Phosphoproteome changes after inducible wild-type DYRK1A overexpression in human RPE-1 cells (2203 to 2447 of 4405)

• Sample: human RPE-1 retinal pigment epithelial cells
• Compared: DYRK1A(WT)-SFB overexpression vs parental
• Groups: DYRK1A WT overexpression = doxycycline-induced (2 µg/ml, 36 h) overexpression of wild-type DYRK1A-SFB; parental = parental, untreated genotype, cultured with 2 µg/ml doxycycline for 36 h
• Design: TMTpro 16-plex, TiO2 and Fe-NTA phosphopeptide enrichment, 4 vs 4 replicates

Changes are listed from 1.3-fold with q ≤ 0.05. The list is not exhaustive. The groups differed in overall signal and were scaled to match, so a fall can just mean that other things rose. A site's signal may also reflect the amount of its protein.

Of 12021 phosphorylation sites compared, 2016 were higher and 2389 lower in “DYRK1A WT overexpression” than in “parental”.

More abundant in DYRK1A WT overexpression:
symbol	site	protein id	description	fold	consistent replicates
GGT7	S72	Q9UJ14	Gamma-glutamyltransferase 7	1.7-fold	4/4
LMO7	S706	Q8WWI1	LIM domain only protein 7	1.7-fold	4/4
GIGYF2	S1284	Q6Y7W6	GRB10-interacting GYF protein 2	1.7-fold	4/4
SLC12A4	S88	Q9UP95	Solute carrier family 12 member 4	1.7-fold	4/4
SYNJ1	S1565	O43426	Synaptojanin-1	1.7-fold	4/4
PPP1CB	T316	P62140	Serine/threonine-protein phosphatase PP1-beta catalytic subunit	1.7-fold	4/4
NANS	S275	Q9NR45	N-acetylneuraminate-9-phosphate synthase	1.7-fold	4/4
DENND1A	T707	Q8TEH3	DENN domain-containing protein 1A	1.7-fold	4/4
ARHGAP24	S415	Q8N264	Rho GTPase-activating protein 24	1.7-fold	4/4
NRBP1	T433	Q9UHY1	Nuclear receptor-binding protein	1.7-fold	4/4
VCL	S272	P18206	Vinculin	1.7-fold	4/4
CBARP	S341	Q8N350	Voltage-dependent calcium channel beta subunit-associated regulatory protein	1.7-fold	4/4
FEZ2	S208	Q9UHY8	Fasciculation and elongation protein zeta-2	1.7-fold	4/4
LIMCH1	S681	Q9UPQ0	LIM and calponin homology domains-containing protein 1	1.7-fold	4/4
MYO18A	S211	A0A1B0GV45	Myosin XVIIIA	1.7-fold	4/4
VCL	T1058	P18206	Vinculin	1.7-fold	4/4
MIA3	S727	Q5JRA6	Transport and Golgi organization protein 1 homolog	1.7-fold	4/4
CTTNBP2NL	T490	Q9P2B4	CTTNBP2 N-terminal-like protein	1.7-fold	4/4
MPDZ	S354	O75970	Multiple PDZ domain protein	1.7-fold	4/4
MPP2	T141	Q14168	MAGUK p55 subfamily member 2	1.7-fold	4/4
RILPL2	S107	Q969X0	RILP-like protein 2	1.7-fold	4/4
SPTBN1	S2128	Q01082	Spectrin beta chain, non-erythrocytic 1	1.7-fold	4/4
MAP1A	S1069	P78559	Microtubule-associated protein 1A	1.7-fold	4/4
KIAA1217	S1895	Q5T5P2	Sickle tail protein homolog	1.7-fold	4/4
DSE	S797	Q9UL01	Dermatan-sulfate epimerase	1.7-fold	4/4
HERC1	S2738	Q15751	Probable E3 ubiquitin-protein ligase HERC1	1.6-fold	4/4
GATAD2A	T49	Q86YP4	Transcriptional repressor p66-alpha	1.6-fold	4/4
LRRFIP2	S309	Q9Y608	Leucine-rich repeat flightless-interacting protein 2	1.6-fold	4/4
ZDHHC5	S621	Q9C0B5	Palmitoyltransferase ZDHHC5	1.6-fold	4/4
AP1AR	S205	Q63HQ0	AP-1 complex-associated regulatory protein	1.6-fold	4/4
JCAD	S1319	Q9P266	Junctional cadherin 5-associated protein	1.6-fold	4/4
PVR	T416	P15151	Poliovirus receptor	1.6-fold	4/4
ZNF641	S426	Q96N77	Zinc finger protein 641	1.6-fold	4/4
ARHGEF17	S764	Q96PE2	Rho guanine nucleotide exchange factor 17	1.6-fold	4/4
NOL4L	S130	Q96MY1	Nucleolar protein 4-like	1.6-fold	4/4
TPRN	S418	Q4KMQ1	Taperin	1.6-fold	4/4
ZHX3	S899	Q9H4I2	Zinc fingers and homeoboxes protein 3	1.6-fold	3/3
CTNNA1	S641	P35221	Catenin alpha-1	1.6-fold	4/4
DCP1A	S525	Q9NPI6	mRNA-decapping enzyme 1A	1.6-fold	4/4
MYOF	S1233	Q9NZM1	Myoferlin	1.6-fold	4/4
MTDH	S568	Q86UE4	Protein LYRIC	1.6-fold	4/4
DST	S2551	Q03001	Dystonin	1.6-fold	4/4
KIAA1671	T126	Q9BY89	Uncharacterized protein KIAA1671	1.6-fold	4/4
FLNB	S833	O75369	Filamin-B	1.6-fold	4/4
SOGA3	S128	H3BRB8	Protein SOGA3	1.6-fold	4/4
EIF2S2	T111	P20042	Eukaryotic translation initiation factor 2 subunit 2	1.6-fold	4/4
MBD1	S465	Q9UIS9	Methyl-CpG binding domain protein 1	1.6-fold	4/4
FKBP15	S311	Q5T1M5	FK506-binding protein 15	1.6-fold	4/4
ARHGAP39	S604	Q9C0H5	Rho GTPase-activating protein 39	1.6-fold	4/4
ZNF185	S457	O15231	Zinc finger protein 185	1.6-fold	4/4
FAS	S243	P25445	Tumor necrosis factor receptor superfamily member 6	1.6-fold	4/4
DFNB31	S302	A0A0C4DFN4	Whirlin	1.6-fold	4/4
FYTTD1	S16	Q96QD9	UAP56-interacting factor	1.6-fold	4/4
LATS1	T255	O95835	Serine/threonine-protein kinase LATS1	1.6-fold	4/4
NCK1	S89	P16333	Cytoplasmic protein NCK1	1.6-fold	4/4
TOMM70	S96	O94826	Mitochondrial import receptor subunit TOM70	1.6-fold	4/4
VPS51	S652	Q9UID3	Vacuolar protein sorting-associated protein 51 homolog	1.6-fold	4/4
MPZL1	Y263	O95297	Myelin protein zero-like protein 1	1.6-fold	4/4
IRS2	S1176	Q9Y4H2	Insulin receptor substrate 2	1.6-fold	4/4
ARHGEF11	S245	O15085	Rho guanine nucleotide exchange factor 11	1.6-fold	4/4
MYO18A	S164	Q92614	Unconventional myosin-XVIIIa	1.6-fold	4/4
IRS2	S388	Q9Y4H2	Insulin receptor substrate 2	1.6-fold	4/4
PDZD8	S975	Q8NEN9	PDZ domain-containing protein 8	1.6-fold	4/4
INADL	T335	A0A2R8Y549	InaD-like protein	1.6-fold	4/4
RRAGC	T96	Q9HB90	Ras-related GTP-binding protein C	1.6-fold	4/4
MACF1	S5808	Q9UPN3	Microtubule-actin cross-linking factor 1, isoforms 1/2/3/4/5	1.6-fold	4/4
MICAL3	S1310	Q7RTP6	[F-actin]-monooxygenase MICAL3	1.6-fold	4/4
TOMM70	S91	O94826	Mitochondrial import receptor subunit TOM70	1.6-fold	4/4
PKD2	S829	Q13563	Polycystin-2	1.6-fold	4/4
PLCD3	S105	Q8N3E9	1-phosphatidylinositol 4,5-bisphosphate phosphodiesterase delta-3	1.6-fold	4/4
DDX24	S82	Q9GZR7	ATP-dependent RNA helicase DDX24	1.6-fold	4/4
ANXA1	S37	P04083	Annexin A1	1.6-fold	4/4
STIM1	S521	Q13586	Stromal interaction molecule 1	1.6-fold	4/4
CBARP	S621	Q8N350	Voltage-dependent calcium channel beta subunit-associated regulatory protein	1.6-fold	4/4
PLXNA3	S1607	P51805	Plexin-A3	1.6-fold	4/4
FADD	S194	Q13158	FAS-associated death domain protein	1.6-fold	4/4
PITPNM2	S867	Q9BZ72	Membrane-associated phosphatidylinositol transfer protein 2	1.6-fold	4/4
GCC2	S446	Q8IWJ2	GRIP and coiled-coil domain-containing protein 2	1.6-fold	4/4
OSTM1	S333	Q86WC4	Osteopetrosis-associated transmembrane protein 1	1.6-fold	4/4
LMO7	S709	Q8WWI1	LIM domain only protein 7	1.6-fold	4/4
NFIL3	S301	Q16649	Nuclear factor interleukin-3-regulated protein	1.6-fold	4/4
ATP2A2	S663	P16615	Sarcoplasmic/endoplasmic reticulum calcium ATPase 2	1.6-fold	4/4
GTF2H1	S357	P32780	General transcription factor IIH subunit 1	1.6-fold	4/4
LMO7	S1493	Q8WWI1	LIM domain only protein 7	1.6-fold	4/4
THOC2	S1393	Q8NI27	THO complex subunit 2	1.6-fold	4/4
FOXK1	S445	P85037	Forkhead box protein K1	1.6-fold	4/4
MXRA7	S191	P84157	Matrix-remodeling-associated protein 7	1.6-fold	4/4
EIF3J	S11	O75822	Eukaryotic translation initiation factor 3 subunit J	1.6-fold	4/4
ANKIB1	S737	Q9P2G1	Ankyrin repeat and IBR domain-containing protein 1	1.6-fold	4/4
CDC42EP3	S144	Q9UKI2	Cdc42 effector protein 3	1.6-fold	4/4
BCL2L12	S37	Q9HB09	Bcl-2-like protein 12	1.6-fold	4/4
MYO18A	S2020	Q92614	Unconventional myosin-XVIIIa	1.6-fold	4/4
TP53BP1	S265	Q12888	TP53-binding protein 1	1.6-fold	4/4
RAB12	S106	Q6IQ22	Ras-related protein Rab-12	1.6-fold	4/4
LAMB1	S1666	P07942	Laminin subunit beta-1	1.6-fold	4/4
TNS1	S1485	Q9HBL0	Tensin-1	1.6-fold	4/4
MAP1B	T1799	P46821	Microtubule-associated protein 1B	1.6-fold	4/4
TOR1AIP1	T220	Q5JTV8	Torsin-1A-interacting protein 1	1.6-fold	4/4
STAU2	S272	G5EA18	Double-stranded RNA-binding protein Staufen homolog 2	1.6-fold	4/4
SZT2	S1642	Q5T011	KICSTOR complex protein SZT2	1.6-fold	4/4
MBD1	S399	Q9UIS9	Methyl-CpG-binding domain protein 1	1.6-fold	4/4
NIBAN1	S639	Q9BZQ8	Protein Niban 1	1.6-fold	4/4
VPS13C	S736	Q709C8	Intermembrane lipid transfer protein VPS13C	1.6-fold	4/4
TP53BP1	S1462	Q12888	TP53-binding protein 1	1.6-fold	4/4
STIM1	S660	Q13586	Stromal interaction molecule 1	1.6-fold	4/4
IFNAR1	S495	P17181	Interferon alpha/beta receptor 1	1.6-fold	4/4
ITGA3	T1048	P26006	Integrin alpha-3	1.6-fold	4/4
NUFIP2	S629	Q7Z417	FMR1-interacting protein NUFIP2	1.6-fold	4/4
EDDM13	S103 and/or T105 and/or S108	A0A1B0GTR0	Epididymal protein 13	1.6-fold	4/4
PKP2	S878	Q99959	Plakophilin-2	1.6-fold	4/4
RELT	T223	Q969Z4	Tumor necrosis factor receptor superfamily member 19L	1.6-fold	4/4
PTPRK	S835	Q15262	Receptor-type tyrosine-protein phosphatase kappa	1.6-fold	4/4
LMO7	S704	Q8WWI1	LIM domain only protein 7	1.6-fold	4/4
MAP3K1	S292	Q13233	Mitogen-activated protein kinase kinase kinase 1	1.6-fold	4/4
DOCK4	S1631	Q8N1I0	Dedicator of cytokinesis protein 4	1.6-fold	4/4
ZNF106	S641	Q9H2Y7	Zinc finger protein 106	1.6-fold	4/4
FYN	S21	P06241	Tyrosine-protein kinase Fyn	1.6-fold	4/4
AHNAK	S5749	Q09666	Neuroblast differentiation-associated protein AHNAK	1.6-fold	4/4
ATP10D	S613	Q9P241	Phospholipid-transporting ATPase VD	1.6-fold	4/4
ARVCF	S343	O00192	Armadillo repeat protein deleted in velo-cardio-facial syndrome	1.6-fold	4/4
ATXN2L	S559	Q8WWM7	Ataxin-2-like protein	1.6-fold	4/4
ERBB2	T701	P04626	Receptor protein-tyrosine kinase	1.6-fold	4/4
PCNX1	T137	Q96RV3	Pecanex-like protein 1	1.6-fold	4/4

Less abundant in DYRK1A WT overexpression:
gene	site	protein id	name	fold	consistent replicates
KIAA1143	S142	Q96AT1	Uncharacterized protein KIAA1143	1.9-fold	4/4
IRF2BP2	S455	Q7Z5L9	Interferon regulatory factor 2-binding protein 2	1.9-fold	4/4
MARK1	S414	Q9P0L2	Serine/threonine-protein kinase MARK1	1.9-fold	4/4
PHF8	S804	Q9UPP1	Histone lysine demethylase PHF8	1.9-fold	4/4
ESS2	S391	Q96DF8	Splicing factor ESS-2 homolog	1.9-fold	4/4
NUCKS1	S229	Q9H1E3	Nuclear ubiquitous casein and cyclin-dependent kinase substrate 1	1.9-fold	4/4
EIF3C	S909	Q99613	Eukaryotic translation initiation factor 3 subunit C	1.9-fold	4/4
ASXL2	S224	Q76L83	Putative Polycomb group protein ASXL2	1.9-fold	4/4
TNS3	S1441	Q68CZ2	Tensin-3	1.9-fold	4/4
PPP1R15A	S143	O75807	Protein phosphatase 1 regulatory subunit 15A	1.9-fold	4/4
PABPC1	S342	P11940	Polyadenylate-binding protein 1	1.9-fold	4/4
MAP3K3	S166	Q99759	Mitogen-activated protein kinase kinase kinase 3	1.9-fold	4/4
IRF2BP2	S290	Q7Z5L9	Interferon regulatory factor 2-binding protein 2	1.9-fold	4/4
RIF1	S1579	Q5UIP0	Telomere-associated protein RIF1	1.9-fold	4/4
AMBRA1	S639	Q9C0C7	Activating molecule in BECN1-regulated autophagy protein 1	1.9-fold	4/4
TCOF1	S1228	Q13428	Treacle protein	1.9-fold	4/4
HAUS7	S16	Q99871	HAUS augmin-like complex subunit 7	1.9-fold	4/4
INO80B	S63	Q9C086	INO80 complex subunit B	1.9-fold	4/4
EXOC1	T471	Q9NV70	Exocyst complex component 1	1.9-fold	4/4
IRS1	S348	P35568	Insulin receptor substrate 1	1.9-fold	4/4
R3HDM2	S361	Q9Y2K5	R3H domain-containing protein 2	1.9-fold	4/4
ENTHD2	S401	A0A1B0GV70	AP-4 complex accessory subunit tepsin	1.9-fold	4/4
NONO	T450	Q15233	Non-POU domain-containing octamer-binding protein	1.9-fold	4/4
Q6ZTC4	T7	Q6ZTC4	Putative uncharacterized protein FLJ44790	1.9-fold	4/4
SARNP	S163	P82979	SAP domain-containing ribonucleoprotein	1.9-fold	4/4
UBE2E1	T28	P51965	Ubiquitin-conjugating enzyme E2 E1	1.9-fold	4/4
GLI2	S824	P10070	Zinc finger protein GLI2	1.9-fold	4/4
MLLT4	T173	A8MQ02	Afadin	1.9-fold	4/4
AKIRIN2	S18	Q53H80	Akirin-2	1.9-fold	4/4
PCM1	S1283	Q15154	Pericentriolar material 1 protein	1.9-fold	4/4
DNMBP	S1258	Q6XZF7	Dynamin-binding protein	1.9-fold	4/4
PCM1	S872	Q15154	Pericentriolar material 1 protein	1.9-fold	4/4
DNMT1	S127	P26358	DNA (cytosine-5)-methyltransferase 1	1.9-fold	4/4
ZCCHC8	T492	Q6NZY4	Zinc finger CCHC domain-containing protein 8	1.9-fold	4/4
ESS2	T386	Q96DF8	Splicing factor ESS-2 homolog	1.9-fold	4/4
MPZL1	S210	O95297	Myelin protein zero-like protein 1	1.9-fold	4/4
DDX20	S714	Q9UHI6	Probable ATP-dependent RNA helicase DDX20	1.9-fold	4/4
ESF1	S153	Q9H501	ESF1 homolog	1.9-fold	4/4
NAV2	S1168	A0A0A0MTL4	Neuron navigator 2	1.9-fold	4/4
SERPINB2	S134	P05120	Plasminogen activator inhibitor 2	1.9-fold	4/4
ZEB1	S679	P37275	Zinc finger E-box-binding homeobox 1	1.9-fold	4/4
BCAR3	S179	O75815	Breast cancer anti-estrogen resistance protein 3	1.9-fold	4/4
SRCAP	S2171	A0A0A0MS59	Helicase SRCAP	1.9-fold	4/4
SIPA1L3	S17	O60292	Signal-induced proliferation-associated 1-like protein 3	1.9-fold	4/4
DBNL	S232	Q9UJU6	Drebrin-like protein	1.9-fold	4/4
ERCC6L	S14	Q2NKX8	DNA excision repair protein ERCC-6-like	1.9-fold	4/4
TBC1D2	S436	Q9BYX2	TBC1 domain family member 2A	1.9-fold	4/4
SMC2	S60	O95347	Structural maintenance of chromosomes protein 2	1.9-fold	4/4
ARHGAP29	S179	Q52LW3	Rho GTPase-activating protein 29	1.9-fold	4/4
TRIM28	S501	Q13263	Transcription intermediary factor 1-beta	1.9-fold	4/4
CHD1	T1700	O14646	Chromodomain-helicase-DNA-binding protein 1	1.9-fold	4/4
TRAF2	S5 and/or S11	Q12933	TNF receptor-associated factor 2	1.9-fold	4/4
PRKDC	S2624	P78527	DNA-dependent protein kinase catalytic subunit	1.9-fold	4/4
ZNF358	S553	Q9NW07	Zinc finger protein 358	1.9-fold	4/4
PRC1	S513	O43663	Protein regulator of cytokinesis 1	1.9-fold	4/4
RBL2	T642	Q08999	Retinoblastoma-like protein 2	1.9-fold	4/4
MAP4	S696	P27816	Microtubule-associated protein	1.9-fold	4/4
EXOSC2	S175	Q13868	Exosome complex component RRP4	1.9-fold	4/4
KIF23	S924	Q02241	Kinesin-like protein	1.9-fold	4/4
ZCCHC8	S500	Q6NZY4	Zinc finger CCHC domain-containing protein 8	1.9-fold	4/4
SEPTIN9	T42	Q9UHD8	Septin-9	1.9-fold	4/4
SPEN	S1354	Q96T58	Msx2-interacting protein	1.9-fold	4/4
AHCTF1	S2089	Q8WYP5	Protein ELYS	1.9-fold	4/4
AKAP1	S107	Q92667	A-kinase anchor protein 1, mitochondrial	1.9-fold	4/4
PPHLN1	S167	Q8NEY8	Periphilin-1	1.9-fold	4/4
KPNA2	S62	P52292	Importin subunit alpha-1	1.9-fold	4/4
MYSM1	S40	Q5VVJ2	Deubiquitinase MYSM1	1.9-fold	4/4
MAP7D3	S461	Q8IWC1	MAP7 domain-containing protein 3	1.9-fold	4/4
CD2BP2	S195	O95400	CD2 antigen cytoplasmic tail-binding protein 2	1.9-fold	4/4
HNRNPAB	S242	Q99729	Heterogeneous nuclear ribonucleoprotein A/B	1.9-fold	4/4
ETAA1	S553	Q9NY74	Ewing's tumor-associated antigen 1	1.9-fold	4/4
NOP58	S514	Q9Y2X3	Nucleolar protein 58	1.9-fold	4/4
NFIC	S343	P08651	Nuclear factor 1 C-type	1.9-fold	4/4
GIGYF1	S230	O75420	GRB10-interacting GYF protein 1	1.9-fold	4/4
AHNAK	S5863	Q09666	Neuroblast differentiation-associated protein AHNAK	1.9-fold	4/4
CAP2	S257	P40123	Adenylyl cyclase-associated protein	1.9-fold	4/4
KLC1	S460	Q07866	Kinesin light chain 1	1.9-fold	4/4
RIF1	S1403	Q5UIP0	Telomere-associated protein RIF1	1.9-fold	4/4
BCL9L	S118	Q86UU0	B-cell CLL/lymphoma 9-like protein	1.9-fold	4/4
NUMA1	S2035	A0A087WY61	Nuclear mitotic apparatus protein 1	1.9-fold	4/4
GPATCH2	S54	Q9NW75	G patch domain-containing protein 2	1.9-fold	4/4
HSPB1	S15	P04792	Heat shock protein beta-1	1.9-fold	4/4
UGDH	T91	O60701	UDP-glucose 6-dehydrogenase	1.9-fold	4/4
CLASP1	S594	Q7Z460	CLIP-associating protein 1	1.9-fold	4/4
CDC42EP4	S292	Q9H3Q1	Cdc42 effector protein 4	1.9-fold	4/4
NCOR1	S1018	A0A088AWL3	Nuclear receptor corepressor 1	1.9-fold	4/4
CBX5	S14	P45973	Chromobox protein homolog 5	1.9-fold	4/4
BRIP1	S990	Q9BX63	Fanconi anemia group J protein	1.9-fold	4/4
PLEKHG3	S448	A1L390	Pleckstrin homology domain-containing family G member 3	1.9-fold	4/4
NOSIP	S107	Q9Y314	Nitric oxide synthase-interacting protein	1.9-fold	4/4
ZNF532	S307	Q9HCE3	Zinc finger protein 532	1.9-fold	4/4
NUSAP1	S135	Q9BXS6	Nucleolar and spindle-associated protein 1	1.9-fold	4/4
NCBP3	S415	Q53F19	Nuclear cap-binding protein subunit 3	1.9-fold	4/4
TOPBP1	S888	Q92547	DNA topoisomerase 2-binding protein 1	1.9-fold	4/4
POLA2	S141	Q14181	DNA polymerase alpha subunit B	1.9-fold	4/4
PHF3	S1133	Q92576	PHD finger protein 3	1.9-fold	4/4
FLJ33167	S126	D3DP56	DNA-directed primase/polymerase protein	1.9-fold	4/4
RIMS2	T1147	Q9UQ26	Regulating synaptic membrane exocytosis protein 2	1.9-fold	4/4
MED1	T1215	Q15648	Mediator of RNA polymerase II transcription subunit 1	1.9-fold	4/4
MAP4K4	S715	O95819	Mitogen-activated protein kinase kinase kinase kinase 4	1.9-fold	4/4
FOSL2	S232	P15408	Fos-related antigen 2	1.9-fold	4/4
KDM3B	S289	Q7LBC6	Lysine-specific demethylase 3B	1.9-fold	4/4
YAP1	S340	P46937	Transcriptional coactivator YAP1	1.9-fold	4/4
ZNF318	S1558	Q5VUA4	Zinc finger protein 318	1.9-fold	4/4
MTCL1	T1675 and/or S1679	Q9Y4B5	Microtubule cross-linking factor 1	1.9-fold	4/4
KLF16	S99	Q9BXK1	Krueppel-like factor 16	1.9-fold	4/4
TAF3	S297	Q5VWG9	Transcription initiation factor TFIID subunit 3	1.9-fold	4/4
NAV2	S458	A0A0A0MTL4	Neuron navigator 2	1.9-fold	4/4
OSBPL11	S177	Q9BXB4	Oxysterol-binding protein-related protein 11	1.9-fold	4/4
ARHGAP29	S559	Q52LW3	Rho GTPase-activating protein 29	1.9-fold	4/4
ARHGAP29	S1029	Q52LW3	Rho GTPase-activating protein 29	1.9-fold	4/4
JADE1	S703	Q6IE81	Protein Jade-1	1.9-fold	4/4
BCL9L	S88	Q86UU0	B-cell CLL/lymphoma 9-like protein	1.9-fold	4/4
CIC	T2227	Q96RK0	Protein capicua homolog	1.8-fold	4/4
DDX21	S71	Q9NR30	Nucleolar RNA helicase 2	1.8-fold	4/4
SMTN	S357	P53814	Smoothelin	1.8-fold	4/4
MAP3K20	S727	Q9NYL2	Mitogen-activated protein kinase kinase kinase 20	1.8-fold	4/4
KIAA1671	S244	Q9BY89	Uncharacterized protein KIAA1671	1.8-fold	4/4
API5	S464	Q9BZZ5	Apoptosis inhibitor 5	1.8-fold	4/4
FERMT2	S666	Q96AC1	Fermitin family homolog 2	1.8-fold	4/4
MCM6	S762	Q14566	DNA replication licensing factor MCM6	1.8-fold	4/4
ERCC6L	S1028	Q2NKX8	DNA excision repair protein ERCC-6-like	1.8-fold	4/4